**Heat shock protein 90 (hsp-90) in Caenorhabditis elegans [Q18688]**

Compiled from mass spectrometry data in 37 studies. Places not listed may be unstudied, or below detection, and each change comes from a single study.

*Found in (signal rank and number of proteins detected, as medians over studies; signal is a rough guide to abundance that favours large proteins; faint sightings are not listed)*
- embryo [no. 7 of 1900 (1 study)]
- whole animal [no. 12 of 4300 (5 studies, 6 to 61)]
- larva [no. 11 of 3300 (1 study)]
- dauer larva [no. 15 of 3100 (1 study)]
- gravid adult [no. 18 of 3400 (1 study)]
- young adult [no. 17 of 3000 (4 studies, 7 to 21)]
- germline [no. 9 of 720 (1 study)]
- gonad [no. 21 of 2500 (1 study)]
- L4 larva [no. 34 of 3800 (2 studies, 11 to 57)]
- whole organism [no. 46 of 3800 (7 studies, 7 to 59)]
- whole body [no. 50 of 3300 (10 studies, middle half 22 to 100)]
- whole body (Caenorhabditis elegans with Salmonella enterica) [no. 18 of 320 (1 study)]
- intestine [no. 59 of 2100 (1 study)]
- adult worm [no. 99 of 2100 (1 study)]
- whole worm [no. 86 of 1400 (1 study)]

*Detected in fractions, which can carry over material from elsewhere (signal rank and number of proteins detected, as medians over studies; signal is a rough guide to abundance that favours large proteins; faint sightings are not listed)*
- whole animal, insoluble fraction [no. 19 of 3900 (1 study)]
- whole-animal lysate, insoluble fraction [no. 19 of 2700 (1 study)]
- larva, soluble fraction [no. 20 of 790 (1 study)]
- whole-animal lysate, soluble fraction [no. 51 of 4000 (1 study)]
- L4 larva, mitochondria [no. 83 of 5900 (1 study)]
- whole animal, polysomes [no. 110 of 2900 (1 study)]

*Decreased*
- single whole adult Caenorhabditis elegans worms; adult day 10 vs adult day 1: 1.6-fold (n=10)
- single whole adult Caenorhabditis elegans worms; adult day 5 vs adult day 1: 2.1-fold (n=11)
- insoluble protein aggregates from Caenorhabditis elegans; day 6 vs day 0, wild type: 1.9-fold (n=3)
- whole adult Caenorhabditis elegans worms fed E. coli HT115; adult day 12 vs adult day 2, both control RNAi: 1.6-fold (n=5)

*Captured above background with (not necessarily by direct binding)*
- biotinylated DNA pull-downs from nuclear-enriched extracts of gravid adult Caenorhabditis elegans; telomeric DNA (TTAGGC)n pull-down vs control DNA (AGGTCA)n pull-down: 2.3-fold (n=8, technical repeats)
- antiserum co-immunoprecipitations from lysate of mixed-stage Caenorhabditis elegans worms; Sip1 pull-down vs pre-immune serum control, at 37 °C: 2.4-fold (n=3)

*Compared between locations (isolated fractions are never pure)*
- Caenorhabditis elegans; gonad vs intestine, single-worm tissue: 2-fold higher (n=6)
- Caenorhabditis elegans; gonad vs intestine, tissue pooled from five worms: 2.2-fold higher (n=4)
- Caenorhabditis elegans; gonad vs intestine: 3.6-fold higher (n=3)